Mus musculus 1-phosphatidylinositol 4,5-bisphosphate phosphodiesterase eta-1 (Plch1)

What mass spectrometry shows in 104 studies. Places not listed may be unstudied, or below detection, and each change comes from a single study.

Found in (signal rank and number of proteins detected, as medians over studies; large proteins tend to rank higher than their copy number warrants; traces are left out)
- intestine	rank 1200 of 7800 (2 studies, 1000 to 1400)
- urine	rank 370 of 580 (1 study)
- skin	rank 1200 of 5100 (2 studies, 830 to 1600)
- testis	rank 1800 of 8600 (3 studies, 1100 to 3600)
- T cells	rank 1800 of 7400 (1 study)
- Th17 cells	rank 1700 of 6000 (1 study)
- RAW264.7 cells	rank 1400 of 4000 (2 studies, 1300 to 1500)
- cortical GFP-negative cells	rank 1700 of 4700 (1 study)
- adipose tissue	rank 2000 of 6500 (1 study)
- MII oocytes	rank 1900 of 5200 (2 studies, 1000 to 2700)
- lung	rank 2400 of 8400 (5 studies, 1200 to 2800)
- retina	rank 2300 of 7300 (3 studies, 1800 to 3500)
- Neuro-2a cells	rank 2300 of 6900 (3 studies, 1900 to 2300)
- bone marrow-derived dendritic cells (Mus musculus with Murine coronavirus)	rank 1400 of 2600 (1 study)
- femur	rank 2200 of 6200 (1 study)
- spleen	rank 2500 of 8100 (5 studies, 1100 to 3200)
- pelvis	rank 2200 of 6100 (1 study)
- NIH-3T3 cells	rank 2400 of 6800 (2 studies, 1100 to 3700)
- thoracic aorta	rank 2600 of 7900 (1 study)
- forearm bone	rank 2300 of 6400 (1 study)
- tenocytes	rank 2300 of 6200 (1 study)
- ovary	rank 2400 of 5900 (1 study)
- bone marrow-derived dendritic cells	rank 1700 of 2900 (2 studies, 1300 to 2200)
- pluripotent stem cells	rank 2700 of 7000 (1 study)
- late 2-cell embryo	rank 2400 of 5200 (2 studies, 2300 to 2400)
- late 1-cell embryo	rank 2400 of 5200 (2 studies, 2400 to 2500)
- pancreatic cancer cells	rank 2800 of 7100 (1 study)
- somites	rank 2900 of 7500 (1 study)
- colon epithelial cells	rank 3100 of 7700 (1 study)
- calvaria	rank 2400 of 4600 (1 study)
- Hepa 1-6 cells	rank 2800 of 6100 (2 studies, 730 to 4800)
- kidney	rank 2700 of 5600 (4 studies, 1300 to 4400)
- liver	rank 2800 of 5700 (15 studies, middle half 1900 to 3200)
- intestinal epithelial cells	rank 3100 of 7300 (1 study)
- neural retina	rank 2900 of 6200 (2 studies, 2600 to 3200)
- pancreatic epithelial cells	rank 2700 of 5400 (1 study)
- embryonic stem cells	rank 3100 of 6800 (7 studies, 2400 to 4300)
- cardiac outflow tract	rank 3000 of 6200 (1 study)
- CLU177 cells	rank 2400 of 4100 (1 study)
- bone marrow monocytes	rank 2600 of 4100 (1 study)
- anterior presomitic mesoderm	rank 3500 of 7500 (1 study)
- hepatocytes	rank 3400 of 7100 (2 studies, 2600 to 4300)
- C2C12 cells	rank 3500 of 7200 (1 study)
- heart	rank 3100 of 5500 (1 study)
- cortical cultures (Mus musculus with Human alphaherpesvirus 1)	rank 2700 of 4100 (1 study)
- hippocampus	rank 2900 of 4800 (5 studies, 300 to 3400)
- colon	rank 4100 of 8800 (3 studies, 3800 to 4500)
- cortical cultures	rank 2900 of 4200 (1 study)
- posterior presomitic mesoderm	rank 3800 of 7400 (1 study)
- colon (Mus musculus with Citrobacter rodentium)	rank 3100 of 4700 (1 study)
- microglia	rank 3600 of 6300 (3 studies, 920 to 4900)
- retinal progenitor cells	rank 3200 of 4700 (1 study)
- subcutaneous white adipose tissue	rank 3800 of 6900 (2 studies, 3200 to 4400)
- cerebral cortex	rank 3700 of 6300 (3 studies, 2000 to 4100)
- lung adenocarcinoma cells	rank 3500 of 5500 (1 study)
- pericytes	rank 3500 of 5000 (1 study)
- head	rank 3800 of 5800 (1 study)
- brain	rank 3900 of 5900 (3 studies, 1900 to 4600)
- spinal cord stem cell cultures	rank 4900 of 7700 (1 study)

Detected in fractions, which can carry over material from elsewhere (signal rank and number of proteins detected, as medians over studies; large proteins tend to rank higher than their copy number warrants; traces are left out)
- bone marrow, membranes	rank 1200 of 8500 (1 study)

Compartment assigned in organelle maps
- endoplasmic reticulum and golgi apparatus (UniProt gives cytoplasm and membrane)	E14TG2a cells

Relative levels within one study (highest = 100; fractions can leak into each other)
- late 1-cell embryo 100, late 2-cell embryo 90, 4-cell embryo 90, MII oocytes 74, down to morula 46
- fractions of 4T1 cells: motile vesicles 100, blebbisomes 22, 2800 g pellet 18, large extracellular vesicles 10, down to small extracellular vesicles 3

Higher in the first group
- LPS + IL-4 stimulation vs naive [primary B cells from mouse lymph nodes, activated in culture]: 3.1x (n=3)
- activated vs naive [primary B cells from mouse lymph nodes]: quantified only in Activated control (n=3)
- wild-type C. rodentium-attached cells (6 dpi) vs uninfected [EpCAM+ colonic epithelial cells sorted from distal colon of C57BL/6 mice]: 1.5x (n=3)
- CRM12 C. rodentium-attached cells (6 dpi) vs uninfected [EpCAM+ colonic epithelial cells sorted from distal colon of C57BL/6 mice]: 1.6x (n=3)
- 120 h vs 0 h [mouse embryonic stem cell-derived gastruloids]: 1.8x (n=3)
- wild-type Citrobacter rodentium infection vs uninfected [intestinal epithelial cells isolated from the colon of mice]: 1.3x (n=2)
- NPLC0393 vs no NPLC0393, both with CCl4 [liver of male C57BL/6 mice]: 1.4x (n=3)
- skin incision vs sham [skin of mice]: 2x (n=3)

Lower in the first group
- Compound 27 Elovl1 inhibitor (7 days) vs vehicle [membrane fraction of bone marrow cells from INR leukemic mice co-cultured with bone marrow endothelial cells]: 2.1x (n=3)
- late 1-cell embryos vs MII oocytes [late 1-cell embryos of B6D2F1 mice vs metaphase II oocytes of B6D2F1 mice]: 3.3x (n=2)
- IL-4 and IL-33 vs untreated [cultured primary mouse mast cells]: 1.8x (n=4)
- IgE, IL-4 and IL-33 vs untreated [cultured primary mouse mast cells]: 2.1x (n=4)
- cold (5 °C) vs thermoneutral (30 °C), 3 weeks [subcutaneous white adipose tissue of male C57BL/6J mice]: 1.6x (n=5)

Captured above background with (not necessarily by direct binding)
- anti-DDX41 pull-down from wild-type vs IgG control pull-down [anti-DDX41 or IgG immunoprecipitates from mouse retina]: 2.3x (n=4)

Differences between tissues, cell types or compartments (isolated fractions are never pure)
- MoVes vs small EVs [extracellular vesicles from mouse 4T1 breast cancer cells]: 34x higher (n=3)
- MoVes vs large EVs [extracellular vesicles from mouse 4T1 breast cancer cells]: 7.8x higher (n=3)
- somites vs anterior PSM at timepoint 1 [Mus musculus]: 2.2x higher (n=4)
- somites vs anterior PSM at timepoint 2 [Mus musculus]: 1.7x higher (n=4)

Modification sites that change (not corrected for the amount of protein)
- S1029 phosphorylation (Q4KWH5): Fgfr2 lacking exon 18 overexpression vs GFP [mouse NMuMG mammary epithelial cells stably expressing the indicated construct]: quantified only in GFP control (n=4)
- S971 phosphorylation (Q4KWH5): Fgfr2 lacking exon 18 overexpression vs GFP [mouse NMuMG mammary epithelial cells stably expressing the indicated construct]: 1.5x lower (n=4)
- S971 phosphorylation (Q4KWH5): Fgfr2 lacking exon 18 fused to Bicc1 vs full-length Fgfr2 fused to Bicc1 [mouse NMuMG mammary epithelial cells stably expressing the indicated construct]: 1.6x lower (n=3)